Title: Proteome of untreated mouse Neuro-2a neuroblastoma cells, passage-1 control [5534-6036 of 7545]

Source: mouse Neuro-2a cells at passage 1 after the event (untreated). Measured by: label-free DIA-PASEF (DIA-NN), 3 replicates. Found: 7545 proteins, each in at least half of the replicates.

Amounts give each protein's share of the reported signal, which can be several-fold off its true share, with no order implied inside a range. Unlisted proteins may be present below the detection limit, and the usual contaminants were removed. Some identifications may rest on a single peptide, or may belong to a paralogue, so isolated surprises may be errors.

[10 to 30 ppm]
Gene	Description
2410002F23Rik	RIKEN cDNA 2410002F23 gene
Aasdhppt	L-aminoadipate-semialdehyde dehydrogenase-phosphopantetheinyl transferase
Abca7	ATP-binding cassette sub-family A member 7
Abhd14b	Putative protein-lysine deacylase ABHD14B
Abr	Active breakpoint cluster region-related protein
Acyp1	Acylphosphatase-1
Ada	Adenosine deaminase
Adam12	Disintegrin and metalloproteinase domain-containing protein 12
Adck5	Uncharacterized aarF domain-containing protein kinase 5
Afg2b	ATPase family gene 2 protein homolog B
Aida	Axin interactor, dorsalization-associated protein
Akap7	A-kinase anchor protein 7 isoform gamma
Akap9	A-kinase anchor protein 9
Akt1	RAC-alpha serine/threonine-protein kinase
Alas1	5-aminolevulinate synthase, non-specific, mitochondrial
Aldh7a1	Alpha-aminoadipic semialdehyde dehydrogenase
Alg3	Dol-P-Man:Man(5)GlcNAc(2)-PP-Dol alpha-1,3-mannosyltransferase
Amdhd2	N-acetylglucosamine-6-phosphate deacetylase
Ankrd40	Ankyrin repeat domain-containing protein 40
Ankrd54	Ankyrin repeat domain-containing protein 54
Ankzf1	tRNA endonuclease ANKZF1
Ano1	Anoctamin-1
Apba3	Amyloid-beta A4 precursor protein-binding family A member 3
Apbb2	Amyloid beta precursor protein binding family B member 2
Aplf	Aprataxin and PNK-like factor
Arfgef3	Brefeldin A-inhibited guanine nucleotide-exchange protein 3
Arhgap11a	Rho GTPase-activating protein 11A
Arhgap18	Rho GTPase-activating protein 18
Arhgef12	Rho guanine nucleotide exchange factor 12
Arid5b	AT-rich interactive domain-containing protein 5B
Arih2	E3 ubiquitin-protein ligase ARIH2
Arl6ip4	ADP-ribosylation factor-like protein 6-interacting protein 4
Armcx2	Armadillo repeat-containing X-linked protein 2
Armt1	Damage-control phosphatase ARMT1
Arsk	Arylsulfatase K
Asap2	Arf-GAP with SH3 domain, ANK repeat and PH domain-containing protein 2
Asic1	Acid-sensing ion channel 1
Atf3	Cyclic AMP-dependent transcription factor ATF-3
Bbc3	Bcl-2-binding component 3
BC004004	Bombesin receptor-activated protein C6orf89 homolog
Bcl2l1	Bcl-2-like protein 1
Bet1l	BET1-like protein
Bid	BH3-interacting domain death agonist
Bloc1s2	Biogenesis of lysosome-related organelles complex 1 subunit 2
Bmp1	Bone morphogenetic protein 1
Bmpr1a	Bone morphogenetic protein receptor type-1A
Borcs5	BLOC-1-related complex subunit 5
Brip1	Fanconi anemia group J protein homolog
Brwd1	Bromodomain and WD repeat-containing protein 1
Bscl2	Seipin
Btg3	Protein BTG3
Cacna1c/Cacna1d	Voltage-dependent L-type calcium channel subunit alpha-1C
Calhm2	Calcium homeostasis modulator protein 2
Camk1d	Calcium/calmodulin-dependent protein kinase type 1D
Camkv	CaM kinase-like vesicle-associated protein
Camsap2	Calmodulin-regulated spectrin-associated protein 2
Casp8ap2	CASP8-associated protein 2
Casp9	Caspase-9
Cavin1	Caveolae-associated protein 1
Cbarp	Voltage-dependent calcium channel beta subunit-associated regulatory protein
Ccdc14	Coiled-coil domain-containing protein 14
Ccdc28a	Coiled-coil domain-containing 28A
Ccdc71l	Coiled-coil domain-containing 71-like
Ccs	Copper chaperone for superoxide dismutase
Cd1d1	Antigen-presenting glycoprotein CD1d1
Cd276	CD276 antigen
Cdk13	Cyclin-dependent kinase 13
Cdkn2a	Tumor suppressor ARF
Cdt1	DNA replication factor Cdt1
Cenpw	Centromere protein W
Cep192	Centrosomal protein 192
Cep290	Centrosomal protein of 290 kDa
Cep41	Centrosomal protein of 41 kDa
Cep43	Centrosomal protein 43
Cep57l1	Centrosomal protein CEP57L1
Chd6	Chromodomain-helicase-DNA-binding protein 6
Chd9	Chromodomain-helicase-DNA-binding protein 9
Chrna3	Neuronal acetylcholine receptor subunit alpha-3
Ciao3	Cytosolic iron-sulfur assembly component 3
Cln5	Bis(monoacylglycero)phosphate synthase CLN5
Clspn	Claspin
Clvs1	Clavesin-1
Coa6	Cytochrome c oxidase assembly factor 6 homolog
Cog6	Conserved oligomeric Golgi complex subunit 6
Col14a1	Collagen alpha-1(XIV) chain
Col22a1	Collagen, type XXII, alpha 1
Commd6	COMM domain-containing protein 6
Cop1	E3 ubiquitin-protein ligase COP1
Coro2a	Coronin-2A
Cplx2	Complexin-2
Cpped1	Serine/threonine-protein phosphatase CPPED1
Crb2	Protein crumbs homolog 2
Crk	Adapter molecule crk
Crls1	Cardiolipin synthase (CMP-forming)
Ctdsp1	Carboxy-terminal domain RNA polymerase II polypeptide A small phosphatase 1
Ctdsp2	Carboxy-terminal domain RNA polymerase II polypeptide A small phosphatase 2
Cuedc1	CUE domain-containing protein 1
Cyfip2	Cytoplasmic FMR1-interacting protein 2
Czib	CXXC motif containing zinc binding protein
Dcaf5	DDB1- and CUL4-associated factor 5
Dcbld2	Discoidin, CUB and LCCL domain-containing protein 2
Dctd	Deoxycytidylate deaminase
Ddx59	Probable ATP-dependent RNA helicase DDX59
Dennd1a	DENN domain-containing protein 1A
Dennd4c	DENN domain-containing protein 4C
Dennd5b	DENN domain-containing protein 5B
Deptor	DEP domain-containing mTOR-interacting protein
Dhrs13	Dehydrogenase/reductase SDR family member 13
Dip2a	Disco-interacting protein 2 homolog A
Dmwd	Dystrophia myotonica WD repeat-containing protein
Dmxl1	DmX-like protein 1
Dnajc25	DnaJ homolog subfamily C member 25
Dock10	Dedicator of cytokinesis protein 10
Dock6	Dedicator of cytokinesis protein 6
Dpf1	Zinc finger protein neuro-d4
Dph2	2-(3-amino-3-carboxypropyl)histidine synthase subunit 2
Dtd2	D-aminoacyl-tRNA deacylase 2
Dtx3	Probable E3 ubiquitin-protein ligase DTX3
Dusp11	RNA/RNP complex-1-interacting phosphatase
E2f4	Transcription factor E2F4
Echdc3	Enoyl-CoA hydratase domain-containing protein 3, mitochondrial
Ecm1	Extracellular matrix protein 1
Ecsit	Evolutionarily conserved signaling intermediate in Toll pathway, mitochondrial
Edem1	ER degradation-enhancing alpha-mannosidase-like protein 1
Edrf1	Erythroid differentiation-related factor 1
Eef1akmt4/Eef1akmt4-Ece2	EEF1A lysine methyltransferase 4
Eef2k	Eukaryotic elongation factor 2 kinase
Efr3b	Protein EFR3 homolog B
Egr1	Early growth response protein 1
Eif4ebp2	Eukaryotic translation initiation factor 4E-binding protein 2
Elf1	ETS-related transcription factor Elf-1
Elp5	Elongator complex protein 5
Eml3	Echinoderm microtubule-associated protein-like 3
Endog	Endonuclease G, mitochondrial
Engase	Cytosolic endo-beta-N-acetylglucosaminidase
Entpd5	Ectonucleoside triphosphate diphosphohydrolase 5
Eps15l1	Epidermal growth factor receptor substrate 15-like 1
Eri3	ERI1 exoribonuclease 3
Ern1	Serine/threonine-protein kinase/endoribonuclease IRE1
Evl	Ena/VASP-like protein
Eya3	Protein phosphatase EYA3
Faah	Fatty-acid amide hydrolase 1
Fam186b	Family with sequence similarity 186, member B
Fam193a	Protein FAM193A
Fam222b	Protein FAM222B
Fam8a1	Family with sequence similarity 8, member A1
Fancd2	Fanconi anemia group D2 protein homolog
Fat1	FAT atypical cadherin 1
Fbxo42	F-box only protein 42
Fbxo5	F-box only protein 5
Fbxw11	F-box/WD repeat-containing protein 11
Fhod1	FH1/FH2 domain-containing protein 1
Firrm	FIGNL1-interacting regulator of recombination and mitosis
Fkbp14	Peptidyl-prolyl cis-trans isomerase FKBP14
Flcn	Folliculin
Frmd8	FERM domain-containing protein 8
Fubp3	Far upstream element (FUSE)-binding protein 3
Fyco1	FYVE and coiled-coil domain-containing protein 1
Fzd7	Frizzled-7
Galnt3	Polypeptide N-acetylgalactosaminyltransferase 3
Gcdh	Glutaryl-CoA dehydrogenase, mitochondrial
Gcfc2	Intron Large complex component GCFC2
Gdap2	Ganglioside-induced differentiation-associated protein 2
Glmn	Glomulin
Glrx	Glutaredoxin-1
Glt8d2	Glycosyltransferase 8 domain-containing protein 2
Gltp	Glycolipid transfer protein
Gm16405	Predicted gene 16405
Gm2a	Ganglioside GM2 activator
Gmeb1	Glucocorticoid modulatory element-binding protein 1
Gmppb	Mannose-1-phosphate guanylyltransferase catalytic subunit beta
Gnaz	Guanine nucleotide-binding protein G(z) subunit alpha
Gng3	Guanine nucleotide-binding protein G(I)/G(S)/G(O) subunit gamma-3
Golph3l	Golgi phosphoprotein 3-like
Gpalpp1	GPALPP motifs-containing protein 1
Gpn3	GPN-loop GTPase 3
Gpr108	Protein GPR108
Gprasp3	G protein-coupled receptor associated sorting protein 3
Gsto1	Glutathione S-transferase omega-1
Gtf2h1	General transcription factor IIH subunit 1
Gtf2h3	General transcription factor IIH subunit 3
Gtf2h4	General transcription factor IIH subunit 4
Gtpbp2	GTP-binding protein 2
Gtpbp8	GTP-binding protein 8
Guf1	Translation factor Guf1, mitochondrial
Gxylt1	Glucoside xylosyltransferase 1
Gyg1	Glycogenin-1
Hace1	E3 ubiquitin-protein ligase HACE1
Haus5	HAUS augmin-like complex subunit 5
Heatr5b	HEAT repeat-containing protein 5B
Hebp2	Heme-binding protein 2
Hikeshi	Protein Hikeshi
Hmces	Abasic site processing protein HMCES
Hmg20b	SWI/SNF-related matrix-associated actin-dependent regulator of chromatin subfamily E member 1-related
Hmgxb4	HMG box domain-containing 4
Hook1	Protein Hook homolog 1
Hoxa5/Hoxa6/Hoxa7/…	Homeobox protein Hox-A5
Hsf1	Heat shock factor protein 1
Hspa12b	Heat shock 70 kDa protein 12B
Htt	Huntingtin
Idua	Alpha-L-iduronidase
Ifitm3	Interferon-induced transmembrane protein 3
Ift140	Intraflagellar transport protein 140 homolog
Ift27	Intraflagellar transport protein 27 homolog
Ikbkb	Inhibitor of nuclear factor kappa-B kinase subunit beta
Inpp5b	Type II inositol 1,4,5-trisphosphate 5-phosphatase
Ints6l	Integrator complex subunit 6-like
Ints8	Integrator complex subunit 8
Irgq	Immunity-related GTPase family Q protein
Isl1	Insulin gene enhancer protein ISL-1
Itga7	Integrin alpha-7
Jade2	E3 ubiquitin-protein ligase Jade-2
Jmy	Junction-mediating and -regulatory protein
Jph1	Junctophilin-1
Kansl1	KAT8 regulatory NSL complex subunit 1
Kat6a	Histone acetyltransferase KAT6A
Kctd18	Potassium channel tetramerisation domain-containing 18
Kdm3a	Lysine-specific demethylase 3A
Kif15	Kinesin-like protein KIF15
Klf3	Krueppel-like factor 3
Klhl7	Kelch-like protein 7
Kmt2b	Histone-lysine N-methyltransferase 2B
Kmt2d	Histone-lysine N-methyltransferase 2D
Lama5	Laminin subunit alpha-5
Limd1	LIM domain-containing protein 1
Lin52	Protein lin-52 homolog
Lingo2/Lingo1	Leucine-rich repeat and immunoglobulin-like domain-containing nogo receptor-interacting protein 2
Lipa	Lysosomal acid lipase/cholesteryl ester hydrolase
Loxl2	Lysyl oxidase homolog 2
Lrch2	Leucine-rich repeat and calponin homology domain-containing protein 2
Lrp10	Low-density lipoprotein receptor-related protein 10
Lrp6	Low-density lipoprotein receptor-related protein 6
Lyn	Tyrosine-protein kinase Lyn
Lyrm2	LYR motif-containing protein 2
Lzts2	Leucine zipper putative tumor suppressor 2
Mab21l2/Mab21l1	Protein mab-21-like 2
Map2k7	Dual specificity mitogen-activated protein kinase kinase 7
Map3k4	Mitogen-activated protein kinase kinase kinase 4
Map3k6	Mitogen-activated protein kinase kinase kinase 6
Map9	Microtubule-associated protein 9
Mapk10	Mitogen-activated protein kinase 10
Marf1	Meiosis regulator and mRNA stability factor 1
Mbp	Myelin basic protein
Mcam	Cell surface glycoprotein MUC18
Mcrip2	MAPK regulated corepressor interacting protein 2
Med12	Mediator of RNA polymerase II transcription subunit 12
Med15	Mediator of RNA polymerase II transcription subunit 15
Med16	Mediator of RNA polymerase II transcription subunit 16
Med19	Mediator of RNA polymerase II transcription subunit 19
Med31	Mediator of RNA polymerase II transcription subunit 31
Med4	Mediator of RNA polymerase II transcription subunit 4
Mef2a/Mef2c	Myocyte-specific enhancer factor 2A
Metap1d	Methionine aminopeptidase 1D, mitochondrial
Mgat1	Alpha-1,3-mannosyl-glycoprotein 2-beta-N-acetylglucosaminyltransferase
Mlst8	Target of rapamycin complex subunit LST8
Mnt	Max-binding protein MNT
Mon1b	Vacuolar fusion protein MON1 homolog B
Mrpl51	Large ribosomal subunit protein mL51
Mterf4	Transcription termination factor 4, mitochondrial
Mtfr1	Mitochondrial fission regulator 1
Mthfs	5-formyltetrahydrofolate cyclo-ligase
Myh11	Myosin-11
Myl4	Myosin light chain 4
Myl6b	Myosin light chain 6B
Myl9	Myosin regulatory light polypeptide 9
Myo7a	Unconventional myosin-VIIa
Naalad2	N-acetylated-alpha-linked acidic dipeptidase 2
Nab2	NGFI-A-binding protein 2
Nacc1	Nucleus accumbens-associated protein 1
Nanp	N-acylneuraminate-9-phosphatase
Nckap5l	Nck-associated protein 5-like
Nek1	Serine/threonine-protein kinase Nek1
Nfkb1	Nuclear factor NF-kappa-B p105 subunit
Nfkb2	Nuclear factor NF-kappa-B p100 subunit
Nfkbil1	NF-kappa-B inhibitor-like protein 1
Nkiras2	NF-kappa-B inhibitor-interacting Ras-like protein 2
Nmi	N-myc-interactor
Nmnat2	Nicotinamide/nicotinic acid mononucleotide adenylyltransferase 2
Npat	Protein NPAT
Nr2c1	Nuclear receptor subfamily 2 group C member 1
Nr2f2	COUP transcription factor 2
Nrdc	Nardilysin
Nudt7	Peroxisomal coenzyme A diphosphatase NUDT7
Osbpl10/Osbpl11	Oxysterol-binding protein-related protein 10
Osgep	tRNA N6-adenosine threonylcarbamoyltransferase
Otud3	OTU domain-containing protein 3
Oxnad1	Oxidoreductase NAD-binding domain-containing protein 1
P2rx3	P2X purinoceptor 3
P4htm	Transmembrane prolyl 4-hydroxylase
Pan2	PAN2-PAN3 deadenylation complex catalytic subunit Pan2
Pank4	4'-phosphopantetheine phosphatase
Papola	Poly(A) polymerase alpha
Parp10	Protein mono-ADP-ribosyltransferase PARP10
Pawr	PRKC apoptosis WT1 regulator protein
Pax6	Paired box protein Pax-6
Pbx2	Pre-B-cell leukemia transcription factor 2
Pbx3	Pre-B-cell leukemia transcription factor 3
Pcyt2	Ethanolamine-phosphate cytidylyltransferase
Pdcd4	Programmed cell death protein 4
Pde4b	Phosphodiesterase
Pde6d	Retinal rod rhodopsin-sensitive cGMP 3',5'-cyclic phosphodiesterase subunit delta
Peli1	E3 ubiquitin-protein ligase pellino homolog 1
Pex12	Peroxisome assembly protein 12
Pex26	Peroxisome assembly protein 26
Pfkfb2	6-phosphofructo-2-kinase/fructose-2,6-bisphosphatase 2
Phactr2	Phosphatase and actin regulator
Phf1	PHD finger protein 1
Phf12	PHD finger protein 12
Phyh	Phytanoyl-CoA dioxygenase, peroxisomal
Pias4	E3 SUMO-protein ligase PIAS4
Pign	GPI ethanolamine phosphate transferase 1
Pigo	GPI ethanolamine phosphate transferase 3, catalytic subunit
Pigu	GPI-anchor transamidase component PIGU
Pikfyve	1-phosphatidylinositol 3-phosphate 5-kinase
Pla2g12a	Group XIIA secretory phospholipase A2
Plcd1	1-phosphatidylinositol 4,5-bisphosphate phosphodiesterase delta-1
Plxna3	Plexin-A3
Pnpla7	Patatin-like phospholipase domain-containing protein 7
Polr2m	DNA-directed RNA polymerase II subunit GRINL1A
Ppip5k2	Inositol hexakisphosphate and diphosphoinositol-pentakisphosphate kinase 2
Ppox	Protoporphyrinogen oxidase
Ppp2r5c	Serine/threonine-protein phosphatase 2A 56 kDa regulatory subunit gamma isoform
Pptc7	Protein phosphatase PTC7 homolog
Prelid3b	PRELI domain containing protein 3B
Prmt7	Protein arginine N-methyltransferase 7
Prpf18	Pre-mRNA-splicing factor 18
Prr14	Proline-rich protein 14
Prune1	Exopolyphosphatase PRUNE1
Ptgir	Prostacyclin receptor
Ptgr1	Prostaglandin reductase 1
Ptp4a2	Protein tyrosine phosphatase type IVA 2
Ptpn9	Tyrosine-protein phosphatase non-receptor type 9
Ptprn	Receptor-type tyrosine-protein phosphatase-like N
Pus10	tRNA pseudouridine synthase Pus10
Pygl	Glycogen phosphorylase, liver form
Pyroxd2	Pyridine nucleotide-disulfide oxidoreductase domain-containing protein 2
Q8K207	Uncharacterized protein C1orf21 homolog
QNG1	Queuosine 5'-phosphate N-glycosylase/hydrolase
R3hdm4	R3H domain-containing protein 4
Rab13	Ras-related protein Rab-13
Rabif	Guanine nucleotide exchange factor MSS4
Ralgps2	Ras-specific guanine nucleotide-releasing factor RalGPS2
Rbm15b	Putative RNA-binding protein 15B
Rbsn	Rabenosyn-5
Reep4	Receptor expression-enhancing protein 4
Retreg1	Reticulophagy regulator 1
Rexo1	RNA exonuclease 1 homolog
Rfx5	DNA-binding protein Rfx5
Rhot2	Mitochondrial Rho GTPase 2
Rilpl1	RILP-like protein 1
Riok3	Serine/threonine-protein kinase RIO3
Ripk1	Receptor-interacting serine/threonine-protein kinase 1
Rmdn1	Regulator of microtubule dynamics protein 1
Rnf113a2	Ring finger protein 113A2
rp9	Retinitis pigmentosa 9 protein homolog
Rprd2	Regulation of nuclear pre-mRNA domain-containing protein 2
Rrn3	RNA polymerase I-specific transcription initiation factor RRN3
Rsbn1l	Round spermatid basic protein 1-like
Rtkn2	Rhotekin-2
Sarm1	NAD(+) hydrolase SARM1
Sass6	Spindle assembly abnormal protein 6 homolog
Sbf1	Myotubularin-related protein 5
Sbno2/Sbno1	Protein strawberry notch homolog 2
Scn4a/Scn9a/Scn3a/…	Sodium channel protein type 4 subunit alpha
Scnm1	Sodium channel modifier 1
Scyl1	N-terminal kinase-like protein
Scyl3	Protein-associating with the carboxyl-terminal domain of ezrin
Sdhaf3	Succinate dehydrogenase assembly factor 3, mitochondrial
Selenbp2/Selenbp1	Selenium-binding protein 2
Selenof	Selenoprotein F
Selenot	Thioredoxin reductase-like selenoprotein T
Serpinb6	Serpin B6
Sgcb	Beta-sarcoglycan
Sgsh	Heparan N-sulfatase
Sh3bp5l	SH3 domain-binding protein 5-like
Sh3tc2	SH3 domain and tetratricopeptide repeat-containing protein 2
Sipa1	Signal-induced proliferation-associated protein 1
Sipa1l3	Signal-induced proliferation-associated 1-like protein 3
Ska1	SKA complex subunit 1
Skic3	Superkiller complex protein 3
Slc12a7	Solute carrier family 12 member 7
Slc17a5	Sialin
Slc25a30	Kidney mitochondrial carrier protein 1
Slc25a40	Mitochondrial glutathione transporter SLC25A40
Slc25a51	Mitochondrial nicotinamide adenine dinucleotide transporter SLC25A51
Slc27a3	Long-chain fatty acid transport protein 3
Slc29a3	Equilibrative nucleoside transporter 3
Slc31a1	High affinity copper uptake protein 1
Slc35g2	Solute carrier family 35 member G2
Slc38a9	Neutral amino acid transporter 9
Slc45a4	Solute carrier family 45 member 4
Slc8a1	Sodium/calcium exchanger 1
Smad5	Mothers against decapentaplegic homolog 5
Smarcal1	SWI/SNF-related matrix-associated actin-dependent regulator of chromatin subfamily A-like protein 1
Smarcc2	SWI/SNF complex subunit SMARCC2
Smg5	Nonsense-mediated mRNA decay factor SMG5
Smurf1/Smurf2	E3 ubiquitin-protein ligase SMURF1
Snrnp25	U11/U12 small nuclear ribonucleoprotein 25 kDa protein
Sp2	Transcription factor Sp2
Spock2	Testican-2
Spop	Speckle-type POZ protein
Spry2	Protein sprouty homolog 2
Sptlc2	Serine palmitoyltransferase 2
Spty2d1	Protein SPT2 homolog
Srgap3	SLIT-ROBO Rho GTPase-activating protein 3
Srrm3	Serine/arginine repetitive matrix protein 3
Srrm4	Serine/arginine repetitive matrix protein 4
Srxn1	Sulfiredoxin-1
Ss18l2	SS18-like protein 2
St6galnac4	Alpha-N-acetyl-neuraminyl-2,3-beta-galactosyl-1,3-N-acetyl-galactosaminide alpha-2,6-sialyltransferase
St7/St7l	Suppressor of tumorigenicity 7 protein
Stard7	StAR-related lipid transfer protein 7, mitochondrial
Stk11ip	Serine/threonine-protein kinase 11-interacting protein
Stk16	Serine/threonine-protein kinase 16
Stox2	Storkhead-box protein 2
Sun1	SUN domain-containing protein 1
Suox	Sulfite oxidase, mitochondrial
Susd6	Sushi domain-containing protein 6
Svip	Small VCP/p97-interacting protein
Synpo2	Synaptopodin-2
Tab2	TGF-beta-activated kinase 1 and MAP3K7-binding protein 2
Taf11	Transcription initiation factor TFIID subunit 11
Taf4b	Transcription initiation factor TFIID subunit 4B
Tbc1d22a	TBC1 domain family member 22A
Tdp1	Tyrosyl-DNA phosphodiesterase 1
Tent2	Poly(A) RNA polymerase GLD2
Tfcp2	Alpha-globin transcription factor CP2
Tgfb2	Transforming growth factor beta-2 proprotein
Thsd7a	Thrombospondin type-1 domain-containing protein 7A
Timp2	Metalloproteinase inhibitor 2
Tjap1	Tight junction-associated protein 1
Tle5	TLE family member 5
Tlk1	Serine/threonine-protein kinase tousled-like 1
Tlr3	Toll-like receptor 3
Tmem175	Endosomal/lysosomal proton channel TMEM175
Tmem177	Transmembrane protein 177
Tmem222	Transmembrane protein 222
Tmem242	Transmembrane protein 242
Tmem254	Transmembrane protein 254
Tmem63a	Mechanosensitive cation channel TMEM63A
Tmod1	Tropomodulin-1
Tns2/Tns3	Tensin-2
Tnxb	Tenascin XB
Tp53bp2	Apoptosis-stimulating of p53 protein 2
Tpmt	Thiopurine S-methyltransferase
Tpst1	Protein-tyrosine sulfotransferase 1
Tradd	Tumor necrosis factor receptor type 1-associated DEATH domain protein
Traip	E3 ubiquitin-protein ligase TRAIP
Trim16	Tripartite motif-containing protein 16
Trim27	Zinc finger protein RFP
Trim59	Tripartite motif-containing protein 59
Trio	Triple functional domain protein
Trmt11	tRNA (guanine(10)-N(2))-methyltransferase TRMT11
Trmt13	tRNA:m(4)X modification enzyme TRM13 homolog
Tspyl1	Testis-specific Y-encoded-like protein 1
Ttc21b	Tetratricopeptide repeat protein 21B
Ttc3	E3 ubiquitin-protein ligase TTC3
Ttc5	Tetratricopeptide repeat protein 5
Ttf1	Transcription termination factor 1
Ttl	Tubulin--tyrosine ligase
Tulp3	Tubby-related protein 3
Ube2b	Ubiquitin-conjugating enzyme E2 B
Ubn2	Ubinuclein-2
Uevld	Ubiquitin-conjugating enzyme E2 variant 3
Urod	Uroporphyrinogen decarboxylase
Usp20	Ubiquitin carboxyl-terminal hydrolase 20
Usp28	Ubiquitin carboxyl-terminal hydrolase 28
Vps28	Vacuolar protein sorting-associated protein 28 homolog
Vps33b	Vacuolar protein sorting-associated protein 33B
Vps8	Vacuolar protein sorting-associated protein 8 homolog
Vti1b	Vesicle transport through interaction with t-SNAREs 1B homolog
Wasf3	Actin-binding protein WASF3
Wdr44	WD repeat-containing protein 44
Wdr7	WD repeat-containing protein 7
Wipi2	WD repeat domain phosphoinositide-interacting protein 2
Wwtr1	WW domain-containing transcription regulator protein 1
Xpo4	Exportin-4
Xrcc4	DNA repair protein XRCC4
Yes1	Tyrosine-protein kinase Yes
Zbtb11	Zinc finger and BTB domain-containing protein 11
Zbtb2	Zinc finger and BTB domain-containing 2
Zbtb33	Transcriptional regulator Kaiso
Zbtb7a	Zinc finger and BTB domain-containing protein 7A
Zc3h10	Zinc finger CCCH domain-containing protein 10
Zcchc17	Zinc finger CCHC domain-containing protein 17
Zdbf2	DBF4-type zinc finger-containing protein 2 homolog
Zdhhc15	Palmitoyltransferase ZDHHC15
Zfc3h1	Zinc finger, C3H1-type-containing
Zfp105	Zinc finger protein 105
Zfp2/ZNF418	Zinc finger protein ZFP2
Zfp212	Zinc finger protein 212
Zfp646	Zinc finger protein 646
Zfp729a	Zinc finger protein 729a
Zgpat	Zinc finger CCCH-type with G patch domain-containing protein
Zhx2	Zinc fingers and homeoboxes protein 2
Zmym5	Zinc finger MYM-type protein 5
Znf131	Zinc finger protein 131
Znf276	Zinc finger protein 276
Znf316	Zinc finger protein 316
Znf318	Zinc finger protein 318
Znf511	Zinc finger protein 511
Znf865	Zinc finger protein 865
Zng1	Zinc-regulated GTPase metalloprotein activator 1